## PSMC4 (26S proteasome regulatory subunit 6B) in Equus caballus

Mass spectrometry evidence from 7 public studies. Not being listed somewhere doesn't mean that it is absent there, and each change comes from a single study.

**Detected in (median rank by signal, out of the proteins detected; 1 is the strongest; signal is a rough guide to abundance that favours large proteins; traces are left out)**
- right ventricle — #480 of 4600 (1 study)
- right atrium — #500 of 3900 (2 studies, 470 to 530)
- left ventricle — #500 of 3600 (2 studies, 480 to 510)
- left atrium — #490 of 3100 (3 studies, 480 to 1100)
- myofibroblasts — #510 of 3200 (1 study)
- articular cartilage — #720 of 3000 (1 study)
- endometrium — #820 of 2000 (1 study)
- superficial digital flexor tendon — #1700 of 4600 (1 study)
- deep digital flexor tendon — #1700 of 3900 (1 study)
- common digital extensor tendon — #1700 of 3800 (1 study)